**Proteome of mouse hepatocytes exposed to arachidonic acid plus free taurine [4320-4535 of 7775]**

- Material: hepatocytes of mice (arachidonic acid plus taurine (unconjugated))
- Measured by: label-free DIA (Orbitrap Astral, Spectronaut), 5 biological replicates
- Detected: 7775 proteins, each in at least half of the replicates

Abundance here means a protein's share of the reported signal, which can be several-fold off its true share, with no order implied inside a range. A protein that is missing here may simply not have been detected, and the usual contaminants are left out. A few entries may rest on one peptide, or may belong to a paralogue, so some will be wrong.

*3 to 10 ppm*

| gene | name |
| --- | --- |
| Abraxas2 | BRISC complex subunit Abraxas 2 |
| Acot11 | Acyl-coenzyme A thioesterase 11 |
| Adnp | Activity-dependent neuroprotector homeobox protein |
| Ahsa2 | Activator of 90 kDa heat shock protein ATPase homolog 2 |
| Ampd2 | AMP deaminase 2 |
| Angel2 | Protein angel homolog 2 |
| Anp32e | Acidic leucine-rich nuclear phosphoprotein 32 family member E |
| Apof | Apolipoprotein F |
| Apon | Apolipoprotein N |
| Arfgap1 | ADP-ribosylation factor GTPase-activating protein 1 |
| Arhgap17 | Rho GTPase-activating protein 17 |
| Arhgef1 | Rho guanine nucleotide exchange factor 1 |
| Arhgef7 | Rho guanine nucleotide exchange factor 7 |
| Arid1a | AT-rich interactive domain-containing protein 1A |
| Arl5a | ADP-ribosylation factor-like protein 5A |
| Ash2l | Set1/Ash2 histone methyltransferase complex subunit ASH2 |
| Atad2b | ATPase family, AAA domain containing 2B |
| Bag5 | BAG family molecular chaperone regulator 5 |
| Bax | Apoptosis regulator BAX |
| Bet1l | BET1-like protein |
| Bgn | Biglycan |
| Bloc1s2 | Biogenesis of lysosome-related organelles complex 1 subunit 2 |
| Bmal1 | Basic helix-loop-helix ARNT-like protein 1 |
| Capn1 | Calpain-1 catalytic subunit |
| Ccdc25 | Coiled-coil domain-containing protein 25 |
| Cd63 | CD63 antigen |
| Cdkal1 | Threonylcarbamoyladenosine tRNA methylthiotransferase |
| Cemip2 | Cell surface hyaluronidase |
| Chmp5 | Charged multivesicular body protein 5 |
| Chst13 | Carbohydrate sulfotransferase |
| Clasp1 | CLIP-associating protein 1 |
| Clcn2 | Chloride channel protein 2 |
| Clcn4 | H(+)/Cl(-) exchange transporter 4 |
| Clk4 | Dual specificity protein kinase CLK4 |
| Cnep1r1 | Nuclear envelope phosphatase-regulatory subunit 1 |
| Cnih1 | Protein cornichon homolog 1 |
| Cnot2 | CCR4-NOT transcription complex subunit 2 |
| Commd4 | COMM domain-containing protein 4 |
| Commd7 | COMM domain-containing protein 7 |
| Cpd | Carboxypeptidase D |
| Cpeb2 | Cytoplasmic polyadenylation element-binding protein 2 |
| Crebbp | Histone lysine acetyltransferase CREBBP |
| Ctcf | Transcriptional repressor CTCF |
| Cul4b | Cullin-4B |
| Cyth1 | Cytohesin-1 |
| Daglb | Diacylglycerol lipase-beta |
| Dctn4 | Dynactin subunit 4 |
| Ddx24 | ATP-dependent RNA helicase DDX24 |
| Dhrsx | Polyprenol dehydrogenase |
| Dhx37 | RNA helicase |
| Dsc2 | Desmocollin-2 |
| Eif1ax | Eukaryotic translation initiation factor 1A, X-chromosomal |
| Eif2b1 | Translation initiation factor eIF2B subunit alpha |
| Eml4 | Echinoderm microtubule-associated protein-like 4 |
| Exoc6b | Exocyst complex component 6B |
| Exog | Nuclease EXOG, mitochondrial |
| Exosc4 | Exosome complex component RRP41 |
| F7 | Coagulation factor VII |
| Fam107b | Protein FAM107B |
| Fmo6 | Flavin-containing monooxygenase |
| Fmr1 | Fragile X messenger ribonucleoprotein 1 |
| Fndc3b | Fibronectin type III domain-containing protein 3B |
| Fpgs | Folylpolyglutamate synthase, mitochondrial |
| Frg1 | Protein FRG1 |
| Galnt1 | Polypeptide N-acetylgalactosaminyltransferase 1 |
| Gcc1 | GRIP and coiled-coil domain-containing protein 1 |
| Gnl1 | Guanine nucleotide-binding protein-like 1 |
| Gnl2 | Nucleolar GTP-binding protein 2 |
| Gpatch11 | G patch domain-containing protein 11 |
| Gpcpd1 | Glycerophosphocholine phosphodiesterase GPCPD1 |
| Grwd1 | Glutamate-rich WD repeat-containing protein 1 |
| Gtf3c2 | General transcription factor 3C polypeptide 2 |
| Gtf3c5 | General transcription factor 3C polypeptide 5 |
| Gtpbp3 | 5-taurinomethyluridine-[tRNA] synthase subunit GTPB3, mitochondrial |
| Gys1 | Glycogen [starch] synthase, muscle |
| Hectd1 | E3 ubiquitin-protein ligase HECTD1 |
| Hmbs | Porphobilinogen deaminase |
| Hook3 | Protein Hook homolog 3 |
| Hspg2 | Basement membrane-specific heparan sulfate proteoglycan core protein |
| Insig2 | Insulin-induced gene 2 protein |
| Ints12 | Integrator complex subunit 12 |
| Ints14 | Integrator complex subunit 14 |
| Itfg1 | T-cell immunomodulatory protein |
| Itga3 | Integrin alpha-3 |
| Itgb2 | Integrin beta-2 |
| Jtb | Protein JTB |
| Kctd20 | BTB/POZ domain-containing protein KCTD20 |
| Leng8 | Leukocyte receptor cluster member 8 homolog |
| Lrrc40 | Leucine-rich repeat-containing protein 40 |
| Lztr1 | Leucine-zipper-like transcriptional regulator 1 |
| Magi1 | Membrane-associated guanylate kinase, WW and PDZ domain-containing protein 1 |
| Magi3 | Membrane-associated guanylate kinase, WW and PDZ domain-containing protein 3 |
| Mars2 | Methionine--tRNA ligase, mitochondrial |
| Marveld1 | MARVEL domain-containing protein 1 |
| Masp1 | Mannan-binding lectin serine protease 1 |
| Mbd3 | Methyl-CpG-binding domain protein 3 |
| Mib1 | E3 ubiquitin-protein ligase MIB1 |
| Mink1 | Misshapen-like kinase 1 |
| Mmd | Monocyte to macrophage differentiation factor |
| Mrm2 | rRNA methyltransferase 2, mitochondrial |
| Mrm3 | rRNA methyltransferase 3, mitochondrial |
| Mt2 | Metallothionein-2 |
| Mtfmt | Methionyl-tRNA formyltransferase, mitochondrial |
| Nasp | Nuclear autoantigenic sperm protein |
| Nat1 | Arylamine N-acetyltransferase 1 |
| Nelfb | Negative elongation factor B |
| Nfkb1 | Nuclear factor NF-kappa-B p105 subunit |
| Ngdn | Neuroguidin |
| Nop14 | Nucleolar protein 14 |
| Nubp2 | Cytosolic Fe-S cluster assembly factor NUBP2 |
| Nudcd2 | NudC domain-containing protein 2 |
| Nudt4 | Diphosphoinositol polyphosphate phosphohydrolase 2 |
| Nxt2 | NTF2-related export protein 2 |
| Oasl2 | 2'-5'-oligoadenylate synthase-like protein 2 |
| Ormdl3 | ORM1-like protein 3 |
| Pakap | PALM2-AKAP2 fusion protein |
| Parn | Poly(A)-specific ribonuclease PARN |
| Pbrm1 | Protein polybromo-1 |
| Pgm3 | Phosphoacetylglucosamine mutase |
| Phka1 | Phosphorylase b kinase regulatory subunit alpha, skeletal muscle isoform |
| Pid1 | PTB-containing, cubilin and LRP1-interacting protein |
| Pik3c3 | Phosphatidylinositol 3-kinase catalytic subunit type 3 |
| Pkp4 | Plakophilin-4 |
| Pld4 | 5'-3' exonuclease PLD4 |
| Plscr3 | Phospholipid scramblase 3 |
| Pno1 | RNA-binding protein PNO1 |
| Polr2j | DNA-directed RNA polymerase II subunit RPB11 |
| Porcn | Protein-serine O-palmitoleoyltransferase porcupine |
| Ppp1r8 | Nuclear inhibitor of protein phosphatase 1 |
| Ppwd1 | Peptidylprolyl isomerase domain and WD repeat-containing protein 1 |
| Prepl | Prolyl endopeptidase-like |
| Psen1 | Presenilin-1 |
| Pstpip2 | Proline-serine-threonine phosphatase-interacting protein 2 |
| Ptpra | Receptor-type tyrosine-protein phosphatase alpha |
| Pwp1 | Periodic tryptophan protein 1 homolog |
| Qsox2 | Sulfhydryl oxidase 2 |
| Rab11a | Ras-related protein Rab-11A |
| Rabif | Guanine nucleotide exchange factor MSS4 |
| Ralbp1 | RalA-binding protein 1 |
| Reps1 | RalBP1-associated Eps domain-containing protein 1 |
| Rfc5 | Replication factor C subunit 5 |
| Rp2 | Protein XRP2 |
| Rps19bp1 | Active regulator of SIRT1 |
| Rpusd4 | Pseudouridylate synthase RPUSD4, mitochondrial |
| Rrp1b | Ribosomal RNA processing protein 1 homolog B |
| Rrp7a | Ribosomal RNA-processing protein 7 homolog A |
| Rsrc1 | Serine/Arginine-related protein 53 |
| RtcA | RNA 3'-terminal phosphate cyclase |
| Sap130 | Histone deacetylase complex subunit SAP130 |
| Scaf1 | Splicing factor, arginine/serine-rich 19 |
| Sccpdh | Saccharopine dehydrogenase-like oxidoreductase |
| Sdsl | Serine dehydratase-like |
| Senp3 | Sentrin-specific protease 3 |
| Sfswap | Splicing factor, suppressor of white-apricot homolog |
| Shank3 | SH3 and multiple ankyrin repeat domains protein 3 |
| Shtn1 | Shootin-1 |
| Slc17a2 | Sodium-dependent phosphate transport protein 3 |
| Slc25a30 | Kidney mitochondrial carrier protein 1 |
| Slc35c1 | GDP-fucose transporter 1 |
| Slc35f6 | Solute carrier family 35 member F6 |
| Slc39a11 | Zinc transporter ZIP11 |
| Slc6a9 | Sodium- and chloride-dependent glycine transporter 1 |
| Slc9a8 | Sodium/hydrogen exchanger 8 |
| Slu7 | Pre-mRNA-splicing factor SLU7 |
| Smad2 | Mothers against decapentaplegic homolog 2 |
| Smim8 | Small integral membrane protein 8 |
| Spp2 | Secreted phosphoprotein 24 |
| St7 | Suppressor of tumorigenicity 7 protein |
| Stim2 | Stromal interaction molecule 2 |
| Stk16 | Serine/threonine-protein kinase 16 |
| Sult5a1 | Sulfotransferase |
| Tasor | Protein TASOR |
| Tax1bp3 | Tax1-binding protein 3 |
| Tbc1d9b | TBC1 domain family member 9B |
| Tbcc | Tubulin-specific chaperone C |
| Tex10 | Testis-expressed protein 10 |
| Thbd | Thrombomodulin |
| Tm2d3 | TM2 domain-containing protein 3 |
| Tmem129 | E3 ubiquitin-protein ligase TM129 |
| Tmem47 | Transmembrane protein 47 |
| Tmub2 | Transmembrane and ubiquitin-like domain-containing protein 2 |
| Tprg1l | Tumor protein p63-regulated gene 1-like protein |
| Tpst2 | Protein-tyrosine sulfotransferase 2 |
| Tradd | Tumor necrosis factor receptor type 1-associated DEATH domain protein |
| Trappc2l | Trafficking protein particle complex subunit 2-like protein |
| Trappc6b | Trafficking protein particle complex subunit 6B |
| Trim56 | E3 ubiquitin-protein ligase TRIM56 |
| Trmt11 | tRNA (guanine(10)-N(2))-methyltransferase TRMT11 |
| Tspan14 | Tetraspanin-14 |
| Uba3 | NEDD8-activating enzyme E1 catalytic subunit |
| Ube3c | Ubiquitin-protein ligase E3C |
| Ubqln2 | Ubiquilin-2 |
| Upp1 | Uridine phosphorylase 1 |
| Urb2 | URB2 ribosome biogenesis 2 homolog (S. cerevisiae) |
| Usp18 | Ubl carboxyl-terminal hydrolase 18 |
| Usp30 | Ubiquitin carboxyl-terminal hydrolase 30 |
| Usp46 | Ubiquitin carboxyl-terminal hydrolase 46 |
| Utp11 | Probable U3 small nucleolar RNA-associated protein 11 |
| Utp14a | U3 small nucleolar RNA-associated protein 14 homolog A |
| Vbp1 | Prefoldin subunit 3 |
| Vegfa | Vascular endothelial growth factor A, long form |
| Vldlr | Very low-density lipoprotein receptor |
| Vps28 | Vacuolar protein sorting-associated protein 28 homolog |
| Vps37c | Vacuolar protein sorting-associated protein 37C |
| Vta1 | Vacuolar protein sorting-associated protein VTA1 homolog |
| Washc4 | WASH complex subunit 4 |
| Wdr11 | WD repeat-containing protein 11 |
| Wdr81 | WD repeat-containing protein 81 |
| Wtap | Pre-mRNA-splicing regulator WTAP |
| Wwox | WW domain-containing oxidoreductase |
| Xpo5 | Exportin-5 |
| Xrn1 | 5'-3' exoribonuclease 1 |
| Yipf1 | Protein YIPF1 |
| Yipf6 | Protein YIPF6 |
| Zhx3 | Zinc fingers and homeoboxes protein 3 |
| Znf22 | Zinc finger protein 22 |